Zea mays SODA.2, Superoxide dismutase [Mn] 3.3, mitochondrial

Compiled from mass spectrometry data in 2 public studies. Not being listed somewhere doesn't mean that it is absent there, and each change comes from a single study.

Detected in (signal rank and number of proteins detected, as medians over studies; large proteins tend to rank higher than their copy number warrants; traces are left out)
- embryo [no. 630 of 1400 (1 study)]
- callus [no. 750 of 1400 (1 study)]

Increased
- callus induced in culture from immature zygotic embryos of maize Tuxpeño VS-535 vs immature zygotic embryos of maize Tuxpeño VS-535; callus induced from immature embryo (one month) vs immature embryo: 2.1x (n=3)
- mature zygotic embryos of maize Tuxpeño VS-535 vs immature zygotic embryos of maize Tuxpeño VS-535; mature embryo vs immature embryo: 2.7x (n=3)
- leaves of popcorn maize seedlings of the osmotic-tolerant inbred line 1824-2; PEG osmotic stress vs control in tolerant line: 4.1x (n=3)